**Protein content of outer membrane vesicles from Brucella abortus 544 (rows 1–313 of 939)**

Gram-negative bacteria shed outer membrane vesicles (OMVs), small blebs of outer membrane that can carry periplasmic and other proteins out of the cell. In Brucella these vesicles have been proposed as a route for releasing virulence proteins, including some that are otherwise delivered into host cells by the type IV secretion system. Vesicles were purified from the culture supernatant of phenol-inactivated, stationary-phase B. abortus 544 grown in rich medium. Purification used tangential flow filtration, freezing to aggregate the vesicles, ultracentrifugation and dialysis.

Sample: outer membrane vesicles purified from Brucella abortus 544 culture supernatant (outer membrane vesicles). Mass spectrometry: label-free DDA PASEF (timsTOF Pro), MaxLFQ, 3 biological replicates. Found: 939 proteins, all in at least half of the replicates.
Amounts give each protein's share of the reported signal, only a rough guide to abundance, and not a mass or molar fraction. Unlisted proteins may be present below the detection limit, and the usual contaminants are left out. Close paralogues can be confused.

| Rank | Gene | Description | Amount (%) | Detected in |
| --- | --- | --- | --- | --- |
| 1 | BAB1_1336 | Entericidin A/B family lipoprotein | 6.4 | 3/3 |
| 2 | BAB1_0722 | OmpA-like transmembrane domain | 3 | 3/3 |
| 3 | omp10 | Lipoprotein Omp10 | 2.2 | 3/3 |
| 4 | BAB2_0880 | DUF3597 domain-containing protein | 2 | 3/3 |
| 5 | BAB1_0116 | Outer membrane protein, putative | 1.8 | 3/3 |
| 6 | BAB1_1129 | Histone-like bacterial DNA-binding protein | 1.6 | 3/3 |
| 7 | BAB1_1419 | DUF2853 family protein | 1.5 | 3/3 |
| 8 | BAB1_1029 | DUF2059 domain-containing protein | 1.3 | 3/3 |
| 9 | BAB1_0587 | DUF2267 domain-containing protein | 1.2 | 3/3 |
| 10 | BAB1_1543 | Accessory factor UbiK family protein | 1.1 | 3/3 |
| 11 | omp31-1 | OmpA-like transmembrane domain | 1 | 3/3 |
| 12 | pal | Peptidoglycan-associated lipoprotein | 0.9 | 3/3 |
| 13 | BAB1_1295 | Lipoprotein | 0.87 | 3/3 |
| 14 | BAB1_1208 | Lipoprotein | 0.87 | 3/3 |
| 15 | BAB2_0868 | DUF1269 domain-containing protein | 0.8 | 3/3 |
| 16 | BAB1_1579 | OmpW family | 0.67 | 3/3 |
| 17 | rplL | Large ribosomal subunit protein bL12 | 0.67 | 3/3 |
| 18 | BAB1_1738 | DUF4164 family protein | 0.66 | 3/3 |
| 19 | BAB2_0207 | DUF4170 domain-containing protein | 0.62 | 3/3 |
| 20 | omp19 | Outer membrane lipoprotein omp19 | 0.58 | 3/3 |
| 21 | BAB2_0538 | Uridine kinase:Disease resistance protein:ATP/GTP-binding site motif A (P-loop):ABC transporter:AAA ATPase | 0.57 | 3/3 |
| 22 | BAB1_2148 | Lipoprotein, putative | 0.55 | 3/3 |
| 23 | grpE | Protein GrpE | 0.54 | 3/3 |
| 24 | omp2b | Porin Omp2b | 0.53 | 3/3 |
| 25 | BAB1_0521 | DSBA oxidoreductase:Twin-arginine translocation pathway signal | 0.52 | 3/3 |
| 26 | frr | Ribosome-recycling factor | 0.5 | 3/3 |
| 27 | rpsP | Small ribosomal subunit protein bS16 | 0.48 | 3/3 |
| 28 | BAB1_1983 | Lipoprotein | 0.47 | 3/3 |
| 29 | BAB1_0238 | Bacterial extracellular solute-binding protein, family 1 | 0.45 | 3/3 |
| 30 | BAB1_0368 | Invasion protein B homolog BAB1_0368 | 0.43 | 3/3 |
| 31 | rplI | Large ribosomal subunit protein bL9 | 0.42 | 3/3 |
| 32 | BAB1_1308 | Lipoprotein | 0.42 | 3/3 |
| 33 | BAB2_0665 | Invasion associated locus B family protein | 0.41 | 3/3 |
| 34 | BAB1_0511 | Lipoprotein, putative | 0.41 | 3/3 |
| 35 | BAB1_1749 | DUF1013 domain-containing protein | 0.4 | 3/3 |
| 36 | BAB1_0075 | Uncharacterized protein | 0.4 | 3/3 |
| 37 | ihfA | Integration host factor subunit alpha | 0.39 | 3/3 |
| 38 | BAB1_1765 | UPF0335 protein BAB1_1765 | 0.38 | 3/3 |
| 39 | ppi | Probable peptidyl-prolyl cis-trans isomerase | 0.37 | 3/3 |
| 40 | BAB2_0314 | Uncharacterized protein BAB2_0314 | 0.36 | 3/3 |
| 41 | htrA | Probable periplasmic serine endoprotease DegP-like | 0.36 | 3/3 |
| 42 | BAB2_0759 | Uroporphyrin-III C-methyltransferase | 0.35 | 3/3 |
| 43 | BAB1_1302 | Membrane protein, putative | 0.35 | 3/3 |
| 44 | groES | Co-chaperonin GroES | 0.35 | 3/3 |
| 45 | BAB1_1280 | DUF3126 family protein | 0.34 | 3/3 |
| 46 | bamD | Outer membrane protein assembly factor BamD | 0.33 | 3/3 |
| 47 | BAB1_1497 | Cytoplasmic protein | 0.33 | 3/3 |
| 48 | BAB1_0874 | Acyl carrier protein AcpXL | 0.33 | 3/3 |
| 49 | trx-1 | Thioredoxin | 0.32 | 3/3 |
| 50 | BAB1_0630 | Outer membrane lipoprotein-related protein | 0.32 | 3/3 |
| 51 | rpmD | Large ribosomal subunit protein uL30 | 0.32 | 3/3 |
| 52 | BAB1_1117 | Peptidyl-prolyl cis-trans isomerase | 0.32 | 3/3 |
| 53 | BAB1_1351 | Prokaryotic sulfate-/thiosulfate-binding protein:Bacterial extracellular solute-binding protein, family 1 | 0.32 | 3/3 |
| 54 | BAB1_0343 | Uncharacterized protein | 0.31 | 3/3 |
| 55 | BAB1_0594 | Transcriptional regulatory protein MucR | 0.31 | 3/3 |
| 56 | BAB2_0840 | UPF0423 protein BAB2_0840 | 0.31 | 3/3 |
| 57 | BAB1_1213 | Uncharacterized protein | 0.29 | 3/3 |
| 58 | fabG | 3-oxoacyl-[acyl-carrier-protein] reductase | 0.29 | 3/3 |
| 59 | BAB1_1999 | Lipoprotein | 0.29 | 3/3 |
| 60 | rnhB | Ribonuclease HII | 0.29 | 2/3 |
| 61 | rbsB-2 | Periplasmic binding protein/LacI transcriptional regulator | 0.29 | 3/3 |
| 62 | BAB1_0794 | SmpA/OmlA | 0.28 | 3/3 |
| 63 | ureA2 | Urease subunit gamma 2 | 0.28 | 3/3 |
| 64 | bamA | Outer membrane protein assembly factor BamA | 0.28 | 3/3 |
| 65 | ndk | Nucleoside diphosphate kinase | 0.28 | 3/3 |
| 66 | rpsU | Small ribosomal subunit protein bS21 | 0.27 | 3/3 |
| 67 | BAB1_1729 | Probable transcriptional regulatory protein BAB1_1729 | 0.27 | 3/3 |
| 68 | rpsS | Small ribosomal subunit protein uS19 | 0.26 | 3/3 |
| 69 | sodC | Superoxide dismutase | 0.26 | 3/3 |
| 70 | rpsO | Small ribosomal subunit protein uS15 | 0.26 | 3/3 |
| 71 | BAB2_0356 | DUF1737 domain-containing protein | 0.26 | 3/3 |
| 72 | BAB1_1944 | Parvulin-like PPIase | 0.25 | 3/3 |
| 73 | BAB1_0247 | ATP/GTP-binding site motif A (P-loop):Fumarylacetoacetate (FAA) hydrolase | 0.25 | 3/3 |
| 74 | BAB2_0976 | Aldehyde dehydrogenase | 0.25 | 2/3 |
| 75 | BAB1_1367 | Heme transporter BhuA | 0.24 | 3/3 |
| 76 | BAB2_0275 | Lipoprotein | 0.24 | 3/3 |
| 77 | BAB1_2150 | Ferritin:DNA-binding protein Dps | 0.24 | 3/3 |
| 78 | BAB1_0993 | BrnA antitoxin family protein | 0.24 | 3/3 |
| 79 | ohr | Legume lectin, beta domain:OsmC-like protein | 0.23 | 3/3 |
| 80 | BAB1_0863 | DUF1476 domain-containing protein | 0.23 | 3/3 |
| 81 | BAB1_0404 | Ancillary SecYEG translocon subunit | 0.23 | 3/3 |
| 82 | bfr | Bacterioferritin | 0.22 | 3/3 |
| 83 | BAB1_1303 | SAM (And some other nucleotide) binding motif:Uroporphyrin-III C/tetrapyrrole (Corrin/Porphyrin) methyltransferase:Precorrin | 0.22 | 2/3 |
| 84 | rpsT | Small ribosomal subunit protein bS20 | 0.22 | 3/3 |
| 85 | BAB1_1701 | Heat resistant agglutinin 1 | 0.22 | 3/3 |
| 86 | BAB1_1297 | DUF2218 domain-containing protein | 0.22 | 3/3 |
| 87 | tig | Trigger factor | 0.22 | 3/3 |
| 88 | BAB1_1532 | Cold-shock DNA-binding domain | 0.21 | 3/3 |
| 89 | BAB1_0914 | DUF1127 domain-containing protein | 0.21 | 3/3 |
| 90 | rpmB | Large ribosomal subunit protein bL28 | 0.21 | 3/3 |
| 91 | BAB1_1675 | DNA gyrase, subunit B | 0.21 | 3/3 |
| 92 | BAB2_0345 | UPF0434 protein BAB2_0345 | 0.21 | 3/3 |
| 93 | BAB1_1527 | Extensin-like C-terminal domain-containing protein | 0.21 | 3/3 |
| 94 | BAB2_0574 | DUF1127 domain-containing protein | 0.21 | 3/3 |
| 95 | BAB1_1216 | Tetracycline resistance protein TetB | 0.2 | 3/3 |
| 96 | BAB2_0195 | Lipoprotein | 0.2 | 3/3 |
| 97 | groEL | Chaperonin GroEL | 0.2 | 3/3 |
| 98 | BAB1_1322 | Co-chaperone DjlA N-terminal domain-containing protein | 0.2 | 3/3 |
| 99 | BAB1_1226 | MotY protein:Bacterial outer membrane protein:OmpA/MotB domain | 0.2 | 3/3 |
| 100 | BAB1_0030 | Nucleoid-associated protein BAB1_0030 | 0.19 | 3/3 |
| 101 | BAB2_0271 | RNA-binding region RNP-1 (RNA recognition motif):TPR repeat | 0.19 | 3/3 |
| 102 | greA | Transcription elongation factor GreA | 0.19 | 3/3 |
| 103 | BAB1_1548 | Lipoprotein, putative | 0.19 | 3/3 |
| 104 | BAB1_2176 | Glutelin:Lipoprotein YaeC family:NLPA lipoprotein | 0.19 | 3/3 |
| 105 | BAB1_0069 | Outer membrane protein | 0.19 | 3/3 |
| 106 | BAB1_1041 | ABC-type transport auxiliary lipoprotein component domain-containing protein | 0.19 | 3/3 |
| 107 | BAB1_1495 | Antifreeze protein, type I | 0.18 | 3/3 |
| 108 | BAB1_0804 | Polysaccharide export protein | 0.18 | 3/3 |
| 109 | BAB1_0155 | OstA-like protein | 0.18 | 3/3 |
| 110 | rpsQ | Small ribosomal subunit protein uS17 | 0.18 | 3/3 |
| 111 | BAB1_0960 | Heavy metal transport/detoxification protein:Heavy metal binding | 0.18 | 3/3 |
| 112 | BAB1_1559 | Ubiquinol-cytochrome c reductase iron-sulfur subunit | 0.18 | 3/3 |
| 113 | rplX | Large ribosomal subunit protein uL24 | 0.18 | 3/3 |
| 114 | BAB1_1885 | Mitochondrial inner membrane family protein | 0.17 | 3/3 |
| 115 | BAB2_0547 | Probable sugar-binding periplasmic protein | 0.17 | 3/3 |
| 116 | BAB1_1190 | Histidine triad (HIT) protein | 0.17 | 3/3 |
| 117 | BAB1_1111 | Luciferase-like monooxygenase | 0.16 | 3/3 |
| 118 | eryI | D-erythrulose-4-phosphate isomerase | 0.16 | 3/3 |
| 119 | BAB2_0519 | Bacterial periplasmic spermidine/putrescine-binding protein:Gliadin, alpha/beta:Bacterial extracellular solute-binding protei | 0.16 | 3/3 |
| 120 | BAB1_1737 | Cell division protein ZapA | 0.16 | 3/3 |
| 121 | BAB1_0729 | DUF992 domain-containing protein | 0.16 | 3/3 |
| 122 | rpmG | Large ribosomal subunit protein bL33 | 0.16 | 3/3 |
| 123 | BAB1_0466 | C-type lysozyme inhibitor domain-containing protein | 0.16 | 3/3 |
| 124 | BAB1_2034 | Pollen allergen Poa pIX/Phl pVI, C-terminal | 0.16 | 3/3 |
| 125 | BAB1_0504 | Glutathione-dependent peroxiredoxin | 0.16 | 3/3 |
| 126 | BAB1_1489 | Outer membrane protein beta-barrel domain-containing protein | 0.16 | 3/3 |
| 127 | BAB1_0706 | Peptidyl-prolyl cis-trans isomerase, putative | 0.16 | 3/3 |
| 128 | BAB2_0233 | Heme transporter BhuA | 0.15 | 3/3 |
| 129 | BAB1_1869 | DUF4167 domain-containing protein | 0.15 | 3/3 |
| 130 | BAB2_0644 | UPF0173 metal-dependent hydrolase BAB2_0644 | 0.15 | 3/3 |
| 131 | cpoB | Cell division coordinator CpoB | 0.15 | 3/3 |
| 132 | BAB2_0938 | Periplasmic binding protein/LacI transcriptional regulator | 0.15 | 3/3 |
| 133 | BAB1_0061 | CopG family transcriptional regulator | 0.15 | 3/3 |
| 134 | BAB1_1890 | YCII-related domain | 0.15 | 3/3 |
| 135 | BAB1_0739 | ETC complex I subunit conserved region | 0.15 | 3/3 |
| 136 | rplK | Large ribosomal subunit protein uL11 | 0.15 | 3/3 |
| 137 | BAB1_0295 | HTH cro/C1-type domain-containing protein | 0.15 | 3/3 |
| 138 | rlpA | Endolytic peptidoglycan transglycosylase RlpA | 0.15 | 3/3 |
| 139 | nrdR | Transcriptional repressor NrdR | 0.14 | 3/3 |
| 140 | BAB1_1648 | Periplasmic binding protein/LacI transcriptional regulator | 0.14 | 3/3 |
| 141 | BAB1_0847 | Excinuclease ABC subunit A | 0.14 | 3/3 |
| 142 | ihfB | Integration host factor subunit beta | 0.14 | 3/3 |
| 143 | BAB1_0045 | Bacterial surface antigen (D15) | 0.14 | 3/3 |
| 144 | BAB1_1754 | DUF465 domain-containing protein | 0.14 | 3/3 |
| 145 | tolB | Tol-Pal system protein TolB | 0.14 | 3/3 |
| 146 | BAB1_0273 | HTH cro/C1-type domain-containing protein | 0.14 | 3/3 |
| 147 | rpsJ | Small ribosomal subunit protein uS10 | 0.14 | 3/3 |
| 148 | BAB1_1784 | Heme-binding protein | 0.14 | 3/3 |
| 149 | infC | Translation initiation factor IF-3 | 0.14 | 3/3 |
| 150 | dnaK | Chaperone protein DnaK | 0.14 | 3/3 |
| 151 | BAB1_0589 | ErfK/YbiS/YcfS/YnhG:Twin-arginine translocation pathway signal | 0.14 | 3/3 |
| 152 | BAB2_0620 | Uncharacterized protein | 0.14 | 3/3 |
| 153 | gatC | Aspartyl/glutamyl-tRNA(Asn/Gln) amidotransferase subunit C | 0.14 | 3/3 |
| 154 | BAB1_0855 | Glutaredoxin | 0.14 | 3/3 |
| 155 | hisE | Phosphoribosyl-ATP pyrophosphatase | 0.14 | 3/3 |
| 156 | rplO | Large ribosomal subunit protein uL15 | 0.14 | 3/3 |
| 157 | BAB1_1756 | DUF465 domain-containing protein | 0.13 | 3/3 |
| 158 | BAB1_0100 | Transcriptional regulator, putative | 0.13 | 3/3 |
| 159 | ahpC | Alkyl hydroperoxide reductase C | 0.13 | 3/3 |
| 160 | rpmE | Large ribosomal subunit protein bL31 | 0.13 | 3/3 |
| 161 | BAB1_1391 | Two pore domain potassium channel family protein | 0.13 | 2/3 |
| 162 | BAB1_0226 | Substrate-binding region of ABC-type glycine betaine transport system | 0.13 | 3/3 |
| 163 | rpsR | Small ribosomal subunit protein bS18 | 0.13 | 3/3 |
| 164 | BAB2_0113 | Bacterial extracellular solute-binding protein, family 1 | 0.12 | 3/3 |
| 165 | tuf1 | Elongation factor Tu | 0.12 | 3/3 |
| 166 | ssb | Single-stranded DNA-binding protein | 0.12 | 3/3 |
| 167 | infA | Translation initiation factor IF-1 | 0.12 | 3/3 |
| 168 | nuoE | NADH dehydrogenase (Ubiquinone), 24 kDa subunit | 0.12 | 3/3 |
| 169 | purS | Phosphoribosylformylglycinamidine synthase subunit PurS | 0.12 | 3/3 |
| 170 | rplT | Large ribosomal subunit protein bL20 | 0.12 | 3/3 |
| 171 | ppa | Inorganic pyrophosphatase | 0.12 | 3/3 |
| 172 | ureA1 | Urease subunit gamma 1 | 0.12 | 3/3 |
| 173 | nuoM | NADH/Ubiquinone/plastoquinone (Complex I):NADH-ubiquinone oxidoreductase, chain 4 | 0.12 | 3/3 |
| 174 | BAB1_0591 | Superoxide dismutase | 0.12 | 3/3 |
| 175 | BAB1_0399 | Arsenate reductase | 0.12 | 3/3 |
| 176 | BAB2_0512 | DUF1127 domain-containing protein | 0.12 | 3/3 |
| 177 | BAB1_1814 | Lipoprotein | 0.11 | 3/3 |
| 178 | rpsM | Small ribosomal subunit protein uS13 | 0.11 | 3/3 |
| 179 | rpsF | Small ribosomal subunit protein bS6 | 0.11 | 3/3 |
| 180 | rpmF | Large ribosomal subunit protein bL32 | 0.11 | 3/3 |
| 181 | BAB1_1632 | Uncharacterized protein | 0.11 | 3/3 |
| 182 | BAB1_1845 | PDZ/DHR/GLGF domain:Tail specific protease:Carboxyl-terminal protease | 0.11 | 3/3 |
| 183 | BAB2_0648 | Uncharacterized protein | 0.11 | 3/3 |
| 184 | BAB1_1792 | Leu/Ile/Val-binding protein homolog 2 | 0.11 | 3/3 |
| 185 | ahpD | Alkyl hydroperoxide reductase AhpD | 0.11 | 3/3 |
| 186 | rpmI | Large ribosomal subunit protein bL35 | 0.11 | 3/3 |
| 187 | dksA | RNA polymerase-binding transcription factor DksA | 0.11 | 3/3 |
| 188 | BAB1_0139 | Nitrogen-fixing NifU, C-terminal | 0.11 | 3/3 |
| 189 | BAB1_0532 | 5-hydroxyisourate hydrolase | 0.11 | 3/3 |
| 190 | ribE | Riboflavin synthase | 0.1 | 3/3 |
| 191 | BAB2_0848 | catalase | 0.1 | 3/3 |
| 192 | BAB1_1362 | Periplasmic binding protein/LacI transcriptional regulator | 0.1 | 3/3 |
| 193 | BAB2_0999 | Selenoprotein W-related | 0.1 | 3/3 |
| 194 | BAB1_1794 | Leu/Ile/Val-binding protein homolog 1 | 0.1 | 3/3 |
| 195 | BAB1_0081 | Lipolytic enzyme, G-D-S-L family | 0.1 | 3/3 |
| 196 | atpF1 | ATP synthase subunit b 1 | 0.1 | 3/3 |
| 197 | BAB1_1075 | 3-mercaptopyruvate sulfurtransferase | 0.1 | 3/3 |
| 198 | BAB1_0090 | Aconitate hydratase | 0.1 | 3/3 |
| 199 | BAB1_1773 | Peptidase family M48:Neutral zinc metallopeptidases, zinc-binding region | 0.099 | 3/3 |
| 200 | BAB2_0653 | Lectin-like protein BA14k | 0.099 | 3/3 |
| 201 | ugpB | sn-glycerol-3-phosphate-binding periplasmic protein UgpB | 0.098 | 3/3 |
| 202 | BAB1_1483 | PhnA protein | 0.098 | 3/3 |
| 203 | rplU | Large ribosomal subunit protein bL21 | 0.098 | 3/3 |
| 204 | BAB2_0478 | Bacterial regulatory proteins, AsnC family:Bacterial regulatory protein, MarR family | 0.098 | 3/3 |
| 205 | rplR | Large ribosomal subunit protein uL18 | 0.097 | 3/3 |
| 206 | hfq | RNA-binding protein Hfq | 0.096 | 3/3 |
| 207 | eipB | Cell envelope integrity protein EipB | 0.096 | 3/3 |
| 208 | BAB1_0582 | Transcriptional regulator AbrB:SpoVT/AbrB-like domain | 0.095 | 3/3 |
| 209 | trx-2 | Thioredoxin | 0.094 | 3/3 |
| 210 | rplW | Large ribosomal subunit protein uL23 | 0.094 | 3/3 |
| 211 | BAB1_1413 | Probable periplasmic serine endoprotease DegP-like | 0.093 | 3/3 |
| 212 | BAB1_0136 | Response regulator receiver:Helix-turn-helix, Fis-type | 0.093 | 3/3 |
| 213 | leuS | Leucine--tRNA ligase | 0.092 | 3/3 |
| 214 | rpsK | Small ribosomal subunit protein uS11 | 0.092 | 3/3 |
| 215 | BAB2_0050 | Heat shock protein Hsp20 | 0.092 | 3/3 |
| 216 | BAB1_0204 | alcohol dehydrogenase | 0.091 | 3/3 |
| 217 | clpB | Chaperone protein ClpB | 0.09 | 3/3 |
| 218 | fliY | Solute-binding protein/glutamate receptor:Bacterial extracellular solute-binding protein, family 3 | 0.09 | 3/3 |
| 219 | BAB1_0650 | DUF2147 domain-containing protein | 0.089 | 3/3 |
| 220 | grxC | Glutaredoxin | 0.089 | 3/3 |
| 221 | BAB1_0858 | Lipoprotein, putative | 0.089 | 3/3 |
| 222 | BAB2_0566 | aldehyde dehydrogenase (NAD(+)) | 0.088 | 3/3 |
| 223 | BAB2_0211 | DUF2093 domain-containing protein | 0.087 | 3/3 |
| 224 | BAB2_0160 | DUF2195 family protein | 0.087 | 3/3 |
| 225 | BAB1_1981 | Sodium:dicarboxylate symporter:Thioredoxin type domain:Thioredoxin domain 2 | 0.087 | 3/3 |
| 226 | tatA | Sec-independent protein translocase protein TatA | 0.087 | 3/3 |
| 227 | BAB1_0160 | Phosphoenolpyruvate-dependent sugar phosphotransferase system, EIIA 2:PTS IIA-like nitrogen-regulatory protein PtsN | 0.087 | 3/3 |
| 228 | divK | Polar-differentiation response regulator DivK | 0.087 | 3/3 |
| 229 | xseB | Exodeoxyribonuclease 7 small subunit | 0.086 | 3/3 |
| 230 | tolA | Proline-rich region:Proline-rich extensin:Histamine H3 receptor | 0.086 | 3/3 |
| 231 | rpsI | Small ribosomal subunit protein uS9 | 0.086 | 3/3 |
| 232 | BAB1_0655 | Antifreeze protein, type I | 0.086 | 3/3 |
| 233 | BAB2_0700 | Bacterial extracellular solute-binding protein, family 5 | 0.086 | 3/3 |
| 234 | BAB1_0907 | Peptidoglycan-binding LysM:Peptidase M23/M37 | 0.085 | 3/3 |
| 235 | sucD | Succinate--CoA ligase | 0.085 | 3/3 |
| 236 | BAB1_0445 | Surface antigen domain-containing protein | 0.085 | 3/3 |
| 237 | omp28 | Immunoreactive 28 kDa outer membrane protein | 0.085 | 3/3 |
| 238 | secB | Protein-export protein SecB | 0.084 | 3/3 |
| 239 | BAB1_0817 | Uncharacterized protein | 0.084 | 3/3 |
| 240 | BAB2_0854 | Peptidase family T4 | 0.083 | 3/3 |
| 241 | BAB1_1486 | Cytoplasmic protein | 0.083 | 3/3 |
| 242 | lptD | LPS-assembly protein LptD | 0.083 | 3/3 |
| 243 | glnB | Nitrogen regulatory protein P-II | 0.082 | 3/3 |
| 244 | rpmC | Large ribosomal subunit protein uL29 | 0.082 | 3/3 |
| 245 | BAB1_0227 | THAP4-like heme-binding beta-barrel domain-containing protein | 0.081 | 3/3 |
| 246 | BAB1_0115 | Outer membrane protein, putative | 0.081 | 3/3 |
| 247 | BAB1_1877 | DUF1178 family protein | 0.081 | 3/3 |
| 248 | BAB1_1693 | Basic-leucine zipper (BZIP) transcription factor | 0.081 | 3/3 |
| 249 | BAB1_1593 | Substrate-binding region of ABC-type glycine betaine transport system | 0.08 | 3/3 |
| 250 | BAB1_0893 | Tellurite resistance TerB family protein | 0.08 | 3/3 |
| 251 | ilvD | Dihydroxy-acid dehydratase | 0.08 | 3/3 |
| 252 | ccoQ | Cytochrome c oxidase, cbb3-type, CcoQ subunit | 0.08 | 3/3 |
| 253 | BAB1_0927 | DSBA oxidoreductase | 0.08 | 3/3 |
| 254 | BAB2_0699 | Bacterial extracellular solute-binding protein, family 5 | 0.079 | 3/3 |
| 255 | BAB1_1227 | Transcriptional regulatory protein | 0.079 | 3/3 |
| 256 | BAB2_0374 | DUF2291 domain-containing protein | 0.079 | 3/3 |
| 257 | BAB1_0963 | Outer membrane efflux protein | 0.079 | 3/3 |
| 258 | BAB2_0660 | FAD assembly factor SdhE | 0.078 | 3/3 |
| 259 | BAB1_1719 | Thiamine-phosphate pyrophosphorylase, putative | 0.078 | 3/3 |
| 260 | cydX | Cytochrome bd ubiquinol oxidase subunit X | 0.077 | 3/3 |
| 261 | accB | Biotin carboxyl carrier protein of acetyl-CoA carboxylase | 0.075 | 3/3 |
| 262 | rplS | Large ribosomal subunit protein bL19 | 0.075 | 3/3 |
| 263 | BAB1_1676 | PRC-barrel domain-containing protein | 0.074 | 3/3 |
| 264 | BAB1_0599 | Fe-S metabolism associated domain-containing protein | 0.074 | 3/3 |
| 265 | slyX | Protein SlyX homolog | 0.074 | 3/3 |
| 266 | gloA | Aldoketomutase | 0.074 | 3/3 |
| 267 | sucC | Succinate--CoA ligase | 0.074 | 3/3 |
| 268 | nusG | Transcription termination/antitermination protein NusG | 0.074 | 3/3 |
| 269 | BAB1_2141 | PBP domain-containing protein | 0.073 | 3/3 |
| 270 | BAB2_0539 | Bacterial extracellular solute-binding protein, family 1 | 0.073 | 3/3 |
| 271 | BAB2_0177 | Aldo/keto reductase | 0.073 | 3/3 |
| 272 | lepA | Elongation factor 4 | 0.073 | 2/3 |
| 273 | cobO | Corrinoid adenosyltransferase | 0.072 | 3/3 |
| 274 | BAB1_1612 | DUF1134 domain-containing protein | 0.072 | 3/3 |
| 275 | atpF2 | ATP synthase subunit b 2 | 0.072 | 3/3 |
| 276 | BAB1_1488 | Choloylglycine hydrolase | 0.071 | 3/3 |
| 277 | BAB1_0920 | NADH:ubiquinone oxidoreductase 17.2 kD subunit | 0.071 | 3/3 |
| 278 | BAB1_0897 | Antifreeze protein, type I | 0.071 | 3/3 |
| 279 | BAB1_0395 | DSBA oxidoreductase:Twin-arginine translocation pathway signal | 0.071 | 3/3 |
| 280 | rplD | Large ribosomal subunit protein uL4 | 0.07 | 3/3 |
| 281 | etfB | Electron transfer flavoprotein subunit beta | 0.07 | 3/3 |
| 282 | BAB2_0611 | Solute-binding protein/glutamate receptor:Ionotropic glutamate receptor:Bacterial extracellular solute-binding protein, family 3 | 0.069 | 3/3 |
| 283 | BAB1_2003 | Outer membrane lipoprotein carrier protein LolA | 0.069 | 3/3 |
| 284 | BAB2_1107 | Aminoacyl-tRNA synthetase, class I:ATP/GTP-binding site motif A (P-loop):Autotransporter beta-domain:Outer membrane autotran | 0.069 | 3/3 |
| 285 | rbfA | Ribosome-binding factor A | 0.069 | 3/3 |
| 286 | BAB1_0191 | Aminotransferase class-III:Maltose binding protein | 0.069 | 3/3 |
| 287 | BAB1_0358 | Esterase/lipase/thioesterase, active site | 0.068 | 3/3 |
| 288 | dut | Deoxyuridine 5'-triphosphate nucleotidohydrolase | 0.068 | 3/3 |
| 289 | BAB1_1405 | STAS/SEC14 domain-containing protein | 0.067 | 3/3 |
| 290 | BAB1_1058 | Proline-rich region:Proline-rich extensin | 0.067 | 3/3 |
| 291 | BAB1_0491 | Invasion associated locus B family protein | 0.067 | 3/3 |
| 292 | BAB2_0564 | Periplasmic binding protein | 0.065 | 3/3 |
| 293 | BAB1_0389 | Cbb3-type cytochrome c oxidase subunit | 0.065 | 3/3 |
| 294 | BAB2_0221 | histidine kinase | 0.065 | 2/3 |
| 295 | BAB1_0853 | Inositol phosphatase/fructose-1,6-bisphosphatase:Inositol monophosphatase | 0.065 | 3/3 |
| 296 | BAB2_0974 | Bacterial extracellular solute-binding protein, family 5 | 0.065 | 3/3 |
| 297 | BAB2_0740 | Nitroreductase domain-containing protein | 0.065 | 3/3 |
| 298 | BAB1_1355 | Calcium-binding EF-hand | 0.065 | 3/3 |
| 299 | BAB1_0063 | Cytoplasmic protein | 0.065 | 3/3 |
| 300 | BAB1_1904 | GCN5-related N-acetyltransferase | 0.064 | 3/3 |
| 301 | modA | Molybdenum ABC transporter, periplasmic binding protein | 0.064 | 3/3 |
| 302 | BAB1_1187 | Endoribonuclease L-PSP | 0.064 | 3/3 |
| 303 | BAB1_1836 | Lytic murein transglycosylase, putative | 0.064 | 3/3 |
| 304 | atpH | ATP synthase subunit delta | 0.064 | 3/3 |
| 305 | gap | Glyceraldehyde-3-phosphate dehydrogenase | 0.063 | 3/3 |
| 306 | eno | Enolase | 0.063 | 3/3 |
| 307 | mdh | Malate dehydrogenase | 0.063 | 3/3 |
| 308 | BAB1_1967 | Universal stress protein | 0.063 | 3/3 |
| 309 | BAB2_1153 | Leu/Ile/Val-binding protein homolog 5 | 0.063 | 3/3 |
| 310 | BAB2_0272 | VOC domain-containing protein | 0.063 | 3/3 |
| 311 | aspC | Aminotransferase | 0.063 | 3/3 |
| 312 | adk | Adenylate kinase | 0.062 | 3/3 |
| 313 | BAB1_1221 | Isocitrate dehydrogenase | 0.062 | 3/3 |

Outer membrane lipoproteins and porins are prominent at the top of the list, including an entericidin-family lipoprotein, Omp10, Omp19, Omp31, Omp2b, Pal and an OmpW-family protein, together with the outer membrane assembly factor BamD. Some cytoplasmic proteins are also present, such as a histone-like DNA-binding protein, ribosomal protein bL12 and GrpE. Their presence is consistent with some cell lysis in stationary-phase cultures.